Rhizobium favelukesii rpsK – 30S ribosomal protein S11 [W6R8M9]

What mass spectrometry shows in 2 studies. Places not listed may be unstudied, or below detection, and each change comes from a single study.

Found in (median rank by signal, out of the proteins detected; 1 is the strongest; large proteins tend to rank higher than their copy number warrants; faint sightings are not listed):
cultured cells  no. 72 of 3300 (1 study)

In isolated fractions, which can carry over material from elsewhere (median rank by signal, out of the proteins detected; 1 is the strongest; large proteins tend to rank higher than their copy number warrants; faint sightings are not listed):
cultured cells, membranes  no. 30 of 2800 (1 study)
cultured cells, cytosol  no. 400 of 1800 (1 study)